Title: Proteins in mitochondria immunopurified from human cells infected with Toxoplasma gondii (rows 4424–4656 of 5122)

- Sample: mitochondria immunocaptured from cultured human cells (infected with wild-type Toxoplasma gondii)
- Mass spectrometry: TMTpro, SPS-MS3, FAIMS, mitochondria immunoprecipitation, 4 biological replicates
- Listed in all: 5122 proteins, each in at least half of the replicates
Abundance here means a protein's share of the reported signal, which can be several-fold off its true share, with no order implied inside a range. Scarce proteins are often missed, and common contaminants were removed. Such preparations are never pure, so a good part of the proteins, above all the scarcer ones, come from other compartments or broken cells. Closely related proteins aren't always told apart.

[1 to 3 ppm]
symbol	name	matched species	annotated in
ACTL6A	Actin-like protein 6A	Homo sapiens	nucleus
ADGRG1	Adhesion G-protein coupled receptor G1	Homo sapiens	cell membrane and secreted
ADM	Pro-adrenomedullin	Homo sapiens	secreted
ADPRHL1	ADP-ribosylhydrolase like 1	Homo sapiens	
AFG2B	ATPase family gene 2 protein homolog B	Homo sapiens	cytoplasm and cytoskeleton
AKT1S1	Proline-rich AKT1 substrate 1	Homo sapiens	cytoplasm and cytosol
ALG2	Alpha-1,3/1,6-mannosyltransferase ALG2	Homo sapiens	endoplasmic reticulum
ALKBH5	RNA demethylase ALKBH5	Homo sapiens	nucleus
ANAPC7	Anaphase-promoting complex subunit 7	Homo sapiens	cytoplasm and cytoskeleton
ANXA4	Annexin A4	Homo sapiens	zymogen granule membrane
ARHGEF16	Rho guanine nucleotide exchange factor 16	Homo sapiens	cytoplasm
ARID5B	AT-rich interactive domain-containing protein 5B	Homo sapiens	nucleus
ARL6IP6	ADP-ribosylation factor-like protein 6-interacting protein 6	Homo sapiens	nucleus
ARMCX4	Armadillo repeat-containing X-linked protein 4	Homo sapiens	membrane
ATIC	Bifunctional purine biosynthesis protein ATIC	Homo sapiens	cytoplasm and cytosol
B4GALNT1	Beta-1,4 N-acetylgalactosaminyltransferase 1	Homo sapiens	Golgi
BCL7B	B-cell CLL/lymphoma 7 protein family member B	Homo sapiens	
BCR	Breakpoint cluster region protein	Homo sapiens	postsynaptic density and cell projection
BRCA1	Breast cancer type 1 susceptibility protein	Homo sapiens	nucleus and chromosome
BRD8	Bromodomain-containing protein 8	Homo sapiens	nucleus
BRPF1	Peregrin	Homo sapiens	nucleus and chromosome
C1orf94	Uncharacterized protein C1orf94	Homo sapiens	
CAMSAP2	Calmodulin-regulated spectrin-associated protein 2	Homo sapiens	cytoplasm and cytoskeleton
CCAR1	Cell division cycle and apoptosis regulator protein 1	Homo sapiens	cytoplasm and perinuclear region
CDK2AP1/CDK2AP2	Cyclin-dependent kinase 2-associated protein 1	Homo sapiens	nucleus and chromosome
CEP85	Centrosomal protein of 85 kDa	Homo sapiens	cytoplasm and cytoskeleton
CEP89	Centrosomal protein of 89 kDa	Homo sapiens	cytoplasm and cytosol
CHORDC1	Cysteine and histidine-rich domain-containing protein 1	Homo sapiens	
CIAO2A	Cytosolic iron-sulfur assembly component 2A	Homo sapiens	cytoplasm
COPZ1	Coatomer subunit zeta-1	Homo sapiens	cytoplasm and Golgi
CSTF1	Cleavage stimulation factor subunit 1	Homo sapiens	nucleus
CXorf38	Uncharacterized protein CXorf38	Homo sapiens	
DCAF4	DDB1- and CUL4-associated factor 4	Homo sapiens	
DHDDS	Dehydrodolichyl diphosphate synthase complex subunit DHDDS	Homo sapiens	endoplasmic reticulum
DHRS1	Dehydrogenase/reductase SDR family member 1	Homo sapiens	endoplasmic reticulum
DPY19L1	Dpy-19 like C-mannosyltransferase 1	Homo sapiens	
DSTN	Destrin	Homo sapiens	
DYNC1I2	Cytoplasmic dynein 1 intermediate chain 2	Homo sapiens	cytoplasm and cytoskeleton
E2F6	Transcription factor E2F6	Homo sapiens	nucleus
E2F7	Transcription factor E2F7	Homo sapiens	nucleus
ECEL1	Endothelin-converting enzyme-like 1	Homo sapiens	membrane
EIF3M	Eukaryotic translation initiation factor 3 subunit M	Homo sapiens	cytoplasm
EIF6	Eukaryotic translation initiation factor 6	Toxoplasma gondii	
EMC6	ER membrane protein complex subunit 6	Homo sapiens	endoplasmic reticulum
EOLA2/EOLA1	Protein EOLA2	Homo sapiens	
EPC1	Enhancer of polycomb homolog 1	Homo sapiens	nucleus and cytoplasm
ERC1	ELKS/Rab6-interacting/CAST family member 1	Homo sapiens	cytoplasm and cytoskeleton
EXT2	Exostosin-2	Homo sapiens	Golgi and endoplasmic reticulum
FAM114A1	Protein NOXP20	Homo sapiens	cytoplasm
FAM8A1	Protein FAM8A1	Homo sapiens	membrane
FBRS	Probable fibrosin-1	Homo sapiens	
FBXO4	F-box only protein 4	Homo sapiens	cytoplasm
FMNL2	Formin-like protein 2	Homo sapiens	cytoplasm
FNDC3B	Fibronectin type III domain-containing protein 3B	Homo sapiens	membrane
FZD6	Frizzled-6	Homo sapiens	membrane and cell membrane
GLB1	Beta-galactosidase	Homo sapiens	lysosome and cytoplasm
GOLGA7	Golgin subfamily A member 7	Homo sapiens	Golgi
GPKOW	G-patch domain and KOW motifs-containing protein	Homo sapiens	nucleus
GUSB	Beta-glucuronidase	Homo sapiens	lysosome
HLA-G	HLA class I histocompatibility antigen, alpha chain G	Homo sapiens	cell membrane and endoplasmic reticulum
HNRNPCL3/HNRNPCL4	Heterogeneous nuclear ribonucleoprotein C-like 3	Homo sapiens	nucleus
HOXC13/HOXA13	Homeobox protein Hox-C13	Homo sapiens	nucleus
HOXD9	Homeobox protein Hox-D9	Homo sapiens	nucleus
IFRD2	Interferon-related developmental regulator 2	Homo sapiens	
IST1	IST1 homolog	Homo sapiens	cytoplasmic vesicle and cytoplasm
ITM2B	Integral membrane protein 2B	Homo sapiens	Golgi and cell membrane
IWS1	Protein IWS1 homolog	Homo sapiens	nucleus
KIF26A	Kinesin-like protein KIF26A	Homo sapiens	cytoplasm and cytoskeleton
LAMA1	Laminin subunit alpha-1	Homo sapiens	secreted and extracellular space
LCOR	Ligand-dependent corepressor	Homo sapiens	nucleus
LOX	Protein-lysine 6-oxidase	Homo sapiens	secreted and extracellular space
LTBP4	Latent-transforming growth factor beta-binding protein 4	Homo sapiens	secreted and extracellular space
M6PR	Cation-dependent mannose-6-phosphate receptor	Homo sapiens	lysosome
MAGOHB	Protein mago nashi homolog 2	Homo sapiens	nucleus
MAN2B2	Epididymis-specific alpha-mannosidase	Homo sapiens	secreted
MATN2	Matrilin-2	Homo sapiens	secreted
MCC	Colorectal mutant cancer protein	Homo sapiens	cell membrane and cell projection
MCM5	DNA replication licensing factor MCM5	Homo sapiens	nucleus and chromosome
METTL13	eEF1A lysine and N-terminal methyltransferase	Homo sapiens	cytoplasm and nucleus
MID1IP1	Mid1-interacting protein 1	Homo sapiens	nucleus and cytoplasm
MLX	Max-like protein X	Homo sapiens	cytoplasm and nucleus
MSLN	Mesothelin	Homo sapiens	cell membrane and Golgi
MTUS1	Microtubule-associated tumor suppressor 1	Homo sapiens	mitochondrion and Golgi
MYO6	Unconventional myosin-VI	Homo sapiens	Golgi and nucleus
NABP2	SOSS complex subunit B1	Homo sapiens	nucleus
NCAPD3	Condensin-2 complex subunit D3	Homo sapiens	nucleus
NCOA4	Nuclear receptor coactivator 4	Homo sapiens	cytoplasmic vesicle and autophagosome
NFE2L1	Endoplasmic reticulum membrane sensor NFE2L1	Homo sapiens	endoplasmic reticulum and nucleus
NME7	Nucleoside diphosphate kinase homolog 7	Homo sapiens	cytoplasm and cytoskeleton
NOL3	Nucleolar protein 3	Homo sapiens	nucleus and nucleolus
NOPCHAP1	NOP protein chaperone 1	Homo sapiens	nucleus
NUDCD3	NudC domain-containing protein 3	Homo sapiens	
NUDT2	Bis(5'-nucleosyl)-tetraphosphatase [asymmetrical]	Homo sapiens	
OBI1	ORC ubiquitin ligase 1	Homo sapiens	chromosome
OGFOD3	2-oxoglutarate and iron-dependent oxygenase domain-containing protein 3	Homo sapiens	membrane
PAK2	Serine/threonine-protein kinase PAK 2	Homo sapiens	cytoplasm and nucleus
PAWR	PRKC apoptosis WT1 regulator protein	Homo sapiens	cytoplasm and nucleus
PCNP	PEST proteolytic signal-containing nuclear protein	Homo sapiens	nucleus
PDS5B	Sister chromatid cohesion protein PDS5 homolog B	Homo sapiens	nucleus
PEX3	Peroxisomal biogenesis factor 3	Homo sapiens	peroxisome
PI4K2A	Phosphatidylinositol 4-kinase type 2-alpha	Homo sapiens	Golgi and membrane raft
PJA2	E3 ubiquitin-protein ligase Praja-2	Homo sapiens	cytoplasm and cell membrane
PKD2	Polycystin-2	Homo sapiens	cell projection and cilium membrane
PLEKHG3	Pleckstrin homology domain-containing family G member 3	Homo sapiens	cytoplasm and cytoskeleton
PMVK	Phosphomevalonate kinase	Homo sapiens	cytoplasm and cytosol
POLR3F	DNA-directed RNA polymerase III subunit RPC6	Homo sapiens	nucleus
POP4	Ribonuclease P protein subunit p29	Homo sapiens	nucleus and nucleolus
PPP1R13L	RelA-associated inhibitor	Homo sapiens	cytoplasm and nucleus
PRDM2	PR domain zinc finger protein 2	Homo sapiens	nucleus
PROS1	Vitamin K-dependent protein S	Homo sapiens	secreted
PSMD12	26S proteasome non-ATPase regulatory subunit 12	Homo sapiens	
PTGR3	Prostaglandin reductase 3	Homo sapiens	peroxisome
RAB11FIP3	Rab11 family-interacting protein 3	Homo sapiens	endosome membrane and recycling endosome membrane
RAB12	Ras-related protein Rab-12	Homo sapiens	recycling endosome membrane and lysosome
RARS1	Arginine--tRNA ligase, cytoplasmic	Homo sapiens	cytoplasm and cytosol
RBM15B	Putative RNA-binding protein 15B	Homo sapiens	nucleus and nucleoplasm
RHOB	Rho-related GTP-binding protein RhoB	Homo sapiens	late endosome membrane and cell membrane
RHOC	Rho-related GTP-binding protein RhoC	Homo sapiens	cell membrane and cleavage furrow
RNASEH2C	Ribonuclease H2 subunit C	Homo sapiens	nucleus
RNF20	E3 ubiquitin-protein ligase BRE1A	Homo sapiens	nucleus
RPRD2	Regulation of nuclear pre-mRNA domain-containing protein 2	Homo sapiens	
SAMD4B	Protein Smaug homolog 2	Homo sapiens	cytoplasm and nucleus
SAR1B	Small COPII coat GTPase SAR1B	Homo sapiens	endoplasmic reticulum and Golgi
SAV1	Protein salvador homolog 1	Homo sapiens	nucleus and cytoplasm
SBDS	Ribosome maturation protein SBDS	Homo sapiens	cytoplasm and nucleus
SCAP	Sterol regulatory element-binding protein cleavage-activating protein	Homo sapiens	endoplasmic reticulum and Golgi
SEC11A	Signal peptidase complex catalytic subunit SEC11A	Homo sapiens	endoplasmic reticulum
SEC23IP	SEC23-interacting protein	Homo sapiens	cytoplasmic vesicle and copii-coated vesicle membrane
SEMA3B	Semaphorin-3B	Homo sapiens	secreted and endoplasmic reticulum
SEMA3C	Semaphorin-3C	Homo sapiens	secreted
SETD3	Actin-histidine N-methyltransferase	Homo sapiens	cytoplasm and nucleus
SHROOM1	Protein Shroom1	Homo sapiens	cytoplasm and cytoskeleton
SHROOM3	Protein Shroom3	Homo sapiens	cell junction and adherens junction
SIPA1	Signal-induced proliferation-associated protein 1	Homo sapiens	nucleus and cytoplasm
SLC12A4	Solute carrier family 12 member 4	Homo sapiens	cell membrane
SLC26A6	Solute carrier family 26 member 6	Homo sapiens	cell membrane and apical cell membrane
SRSF2	Serine/arginine-rich splicing factor 2	Homo sapiens	nucleus and nucleoplasm
SYVN1	E3 ubiquitin-protein ligase synoviolin	Homo sapiens	endoplasmic reticulum
TAF7	Transcription initiation factor TFIID subunit 7	Homo sapiens	nucleus
TALDO1	Transaldolase	Homo sapiens	nucleus and cytoplasm
TASOR	Protein TASOR	Homo sapiens	nucleus and chromosome
TBL3	Transducin beta-like protein 3	Homo sapiens	nucleus and nucleolus
TCEA2	Transcription elongation factor A protein 2	Homo sapiens	nucleus
TCF12	Transcription factor 12	Homo sapiens	nucleus
TFAP2A/TFAP2B/TFAP2E	Transcription factor AP-2-alpha	Homo sapiens	nucleus
TFAP4	Transcription factor AP-4	Homo sapiens	nucleus
TFPI	Tissue factor pathway inhibitor	Homo sapiens	secreted and microsome membrane
TGGT1_202780	Rhoptry kinase family protein ROP25	Toxoplasma gondii	
TGGT1_203280	Uncharacterized protein	Toxoplasma gondii	
TGGT1_203400	Transmembrane protein	Toxoplasma gondii	
TGGT1_204060	SNARE domain-containing protein	Toxoplasma gondii	
TGGT1_208350	RRM domain-containing protein	Toxoplasma gondii	
TGGT1_214320	Hexose transporter 1	Toxoplasma gondii	
TGGT1_216590	HEAT repeat-containing protein	Toxoplasma gondii	
TGGT1_220100	ribose-phosphate diphosphokinase	Toxoplasma gondii	
TGGT1_220330	Transmembrane protein	Toxoplasma gondii	
TGGT1_221620	Tubulin beta chain	Toxoplasma gondii	
TGGT1_221870	Uncharacterized protein	Toxoplasma gondii	
TGGT1_222840	Ser/Thr phosphatase family protein	Toxoplasma gondii	
TGGT1_224350A	Putative aminopeptidase N	Toxoplasma gondii	
TGGT1_225125	Pre-rRNA processing protein	Toxoplasma gondii	
TGGT1_226570	Uncharacterized protein	Toxoplasma gondii	
TGGT1_226590	Putative cytochrome C oxidase subunit IIa	Toxoplasma gondii	
TGGT1_226730	aconitate hydratase	Toxoplasma gondii	
TGGT1_227920	Uncharacterized protein	Toxoplasma gondii	
TGGT1_228490	P21-carboxy-terminal region-binding protein	Toxoplasma gondii	
TGGT1_229650	ubiquitinyl hydrolase 1	Toxoplasma gondii	
TGGT1_232520	Ribosome production factor 2 homolog	Toxoplasma gondii	
TGGT1_233220	Transmembrane protein	Toxoplasma gondii	
TGGT1_235020	Beta'-coat protein	Toxoplasma gondii	
TGGT1_235380	Uncharacterized protein	Toxoplasma gondii	
TGGT1_237140	pyridoxal 5'-phosphate synthase (glutamine hydrolyzing)	Toxoplasma gondii	
TGGT1_238080	HIT-type domain-containing protein	Toxoplasma gondii	
TGGT1_239820	D-3-phosphoglycerate dehydrogenase	Toxoplasma gondii	
TGGT1_241170	K Homology domain-containing protein	Toxoplasma gondii	
TGGT1_244530	Uncharacterized protein	Toxoplasma gondii	
TGGT1_249390	Glutamate/leucine/phenylalanine/valine dehydrogenase family protein	Toxoplasma gondii	
TGGT1_249900	ADP/ATP translocase	Toxoplasma gondii	
TGGT1_250880	adenosine kinase	Toxoplasma gondii	
TGGT1_258950	Lectin family protein	Toxoplasma gondii	
TGGT1_259168	AAA+ ATPase domain-containing protein	Toxoplasma gondii	
TGGT1_259640	Nucleoporin autopeptidase	Toxoplasma gondii	
TGGT1_261400	Transmembrane protein	Toxoplasma gondii	
TGGT1_262920	Trypsin domain-containing protein	Toxoplasma gondii	
TGGT1_262935	Uncharacterized protein	Toxoplasma gondii	
TGGT1_268570	Zinc finger (CCCH type) motif-containing protein	Toxoplasma gondii	
TGGT1_269885B	Rhoptry metalloprotease toxolysin TLN1	Toxoplasma gondii	
TGGT1_270710	WW domain binding protein 11	Toxoplasma gondii	
TGGT1_270880	RNA recognition motif-containing protein	Toxoplasma gondii	
TGGT1_271360	Uncharacterized protein	Toxoplasma gondii	
TGGT1_276990	Cytochrome b5 family heme/steroid binding domain-containing protein	Toxoplasma gondii	
TGGT1_290040	L-dopachrome isomerase	Toxoplasma gondii	
TGGT1_290160	Putative sortilin	Toxoplasma gondii	
TGGT1_290200	NAD/NADP octopine/nopaline dehydrogenase, alpha-helical domain-containing protein	Toxoplasma gondii	
TGGT1_290890	Putative carbonyl reductase 1	Toxoplasma gondii	
TGGT1_293360	Uncharacterized protein	Toxoplasma gondii	
TGGT1_293510	Poly(ADP-ribose) polymerase and DNA-Ligase Zn-finger region domain-containing protein	Toxoplasma gondii	
TGGT1_297070	Alpha-carbonic anhydrase domain-containing protein	Toxoplasma gondii	
TGGT1_297210	Uncharacterized protein	Toxoplasma gondii	
TGGT1_301390	Ribosome biogenesis protein BOP1 homolog	Toxoplasma gondii	
TGGT1_306330	Phospholipase	Toxoplasma gondii	
TGGT1_306650	DUF6827 domain-containing protein	Toxoplasma gondii	
TGGT1_308930	Putative 50S ribosomal protein L33	Toxoplasma gondii	
TGGT1_308970	Transmembrane protein	Toxoplasma gondii	
TGGT1_310180	Transmembrane protein	Toxoplasma gondii	
TGGT1_313270	Uncharacterized protein	Toxoplasma gondii	
TGGT1_314500	subtilisin	Toxoplasma gondii	
TGGT1_317720	Putative eukaryotic translation initiation factor 3 subunit 7	Toxoplasma gondii	
TGGT1_318140	SART-1 family protein	Toxoplasma gondii	
TGGT1_320100	RNA recognition motif-containing protein	Toxoplasma gondii	
TGGT1_321640	Cell division protein CDC48AP	Toxoplasma gondii	
TLK2	Serine/threonine-protein kinase tousled-like 2	Homo sapiens	nucleus and nucleoplasm
TLN2	Talin-2	Homo sapiens	cytoplasm and cell junction
TOR1AIP2	Torsin-1A-interacting protein 2	Homo sapiens	endoplasmic reticulum and nucleus
TPST2	Protein-tyrosine sulfotransferase 2	Homo sapiens	Golgi
TRAFD1	TRAF-type zinc finger domain-containing protein 1	Homo sapiens	
TRIM44	Tripartite motif-containing protein 44	Homo sapiens	
TTF1	Transcription termination factor 1	Homo sapiens	nucleus and nucleolus
TXNL4B	Thioredoxin-like protein 4B	Homo sapiens	nucleus
UBL5	Ubiquitin-like protein 5	Homo sapiens	cytoplasm and nucleus
UBXN6	UBX domain-containing protein 6	Homo sapiens	cytoplasm and cytosol
USP43	Ubiquitin carboxyl-terminal hydrolase 43	Homo sapiens	
UTP15	U3 small nucleolar RNA-associated protein 15 homolog	Homo sapiens	nucleus and nucleolus
VASP	Vasodilator-stimulated phosphoprotein	Homo sapiens	cytoplasm and cytoskeleton
VPS13A	Intermembrane lipid transfer protein VPS13A	Homo sapiens	mitochondrion and endoplasmic reticulum
WDR70	WD repeat-containing protein 70	Homo sapiens	
WRN	Bifunctional 3'-5' exonuclease/ATP-dependent helicase WRN	Homo sapiens	nucleus and nucleolus
YY1	Transcriptional repressor protein YY1	Homo sapiens	nucleus
ZC3H4	Zinc finger CCCH domain-containing protein 4	Homo sapiens	chromosome
ZC3HAV1L	Zinc finger CCCH-type antiviral protein 1-like	Homo sapiens	
ZNF275	Zinc finger protein 275	Homo sapiens	nucleus
ZNF407	Zinc finger protein 407	Homo sapiens	nucleus
ZNF592	Zinc finger protein 592	Homo sapiens	nucleus